## RPL21B, Large ribosomal subunit protein eL21B, Saccharomyces cerevisiae

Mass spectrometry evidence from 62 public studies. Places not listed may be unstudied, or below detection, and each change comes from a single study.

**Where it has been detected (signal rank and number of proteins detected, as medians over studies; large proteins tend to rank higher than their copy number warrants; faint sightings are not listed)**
  cultured cells — no. 320 of 3200 (53 studies, middle half 110 to 920)
  yeast bread (Triticum aestivum with Saccharomyces cerevisiae) — no. 360 of 1400 (1 study)

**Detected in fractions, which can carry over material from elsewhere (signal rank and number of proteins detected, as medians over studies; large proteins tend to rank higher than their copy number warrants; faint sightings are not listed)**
  cultured cells, 78,000 g pellet — no. 100 of 2800 (1 study)
  cultured cells, 24,000 g pellet — no. 140 of 3400 (1 study)
  cultured cells, nucleus — no. 180 of 3300 (1 study)
  cultured cells, 12,000 g pellet — no. 210 of 3600 (1 study)
  cultured cells, cytosol — no. 190 of 2600 (1 study)
  cultured cells, 1,000 g pellet — no. 290 of 3900 (1 study)
  cultured cells, 6,000 g pellet — no. 300 of 4000 (1 study)
  cultured cells, soluble fraction — no. 240 of 1800 (1 study)
  cultured cells, 3,000 g pellet — no. 370 of 3900 (1 study)
  cultured cells, vacuoles — no. 270 of 2100 (1 study)
  cultured cells, chromatin — no. 390 of 4000 (1 study)
  cultured cells, ribosomes — no. 300 of 1900 (1 study)

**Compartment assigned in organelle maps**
  ribosome — yeast cells

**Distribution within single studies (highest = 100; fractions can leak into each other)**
  fractions of cultured cells: 78,000 g pellet 100, 24,000 g pellet 43, cytosol 30, 1,000 g pellet 19, down to 6,000 g pellet 15

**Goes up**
  nitrogen limitation (C/N 50) vs carbon limitation, in Saccharomyces cerevisiae chemostat cultures at dilution rate 0.2 per hour: 1.5× (n=2)
  42 °C for 60 min vs 25 °C, wild type, in Saccharomyces cerevisiae cells: 5.8× (n=3)
  0.45 mM H2O2 (15 min) vs untreated, monosome fraction, in sucrose gradient fractions of formaldehyde-crosslinked cytoplasmic extracts from Saccharomyces cerevisiae BY4741 cells: 8.8× (n=4)
  10 mM 3-AT (15 min) vs untreated, monosome fraction, in sucrose gradient fractions of formaldehyde-crosslinked cytoplasmic extracts from Saccharomyces cerevisiae BY4741 cells: 13× (n=4)
  2 h recovery vs YPE growth, wild type, in Saccharomyces cerevisiae cells: 1.7× (n=3)

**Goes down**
  tunicamycin (4 h) vs untreated, in wild-type Saccharomyces cerevisiae cells grown in SCD medium: 1.7× (n=4)
  tunicamycin (4 h) vs untreated, in rpn4 deletion cells, in wild-type Saccharomyces cerevisiae cells grown in SCD medium: 2.1× (n=4)
  Hsf1 depletion with Msn2/Msn4 deletion vs wild type, at 42 °C for 60 min, in Saccharomyces cerevisiae cells: quantified only in WT soluble 42C (n=3)
  8 mM DTT (2 h) vs untreated, in whole-cell homogenate of Saccharomyces cerevisiae (strain SSY122) cells grown in SCD medium: 2.1× (n=3)
  2 ug/ml tunicamycin (3 h) vs untreated, in whole-cell homogenate of Saccharomyces cerevisiae (strain SSY122) cells grown in SCD medium: 1.6× (n=3)

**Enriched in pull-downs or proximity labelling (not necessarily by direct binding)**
  Nhp2-myc pull-down vs control pull-down, in anti-myc immunoprecipitates from Saccharomyces cerevisiae cells: 4× (n=3)
  Myc-tagged wild-type Stm1 pull-down vs control pull-down, in anti-Myc pull-downs from Saccharomyces cerevisiae cells: quantified only in Stm1 WT (n=3)
  Myc-tagged N-terminal deletion Stm1 pull-down vs control pull-down, in anti-Myc pull-downs from Saccharomyces cerevisiae cells: quantified only in Stm1 deltaN (n=3)
  Prp43-TAP pull-down vs untagged control pull-down, in TAP pull-downs from Saccharomyces cerevisiae BY4741 cells grown in YPD: 13× (n=4)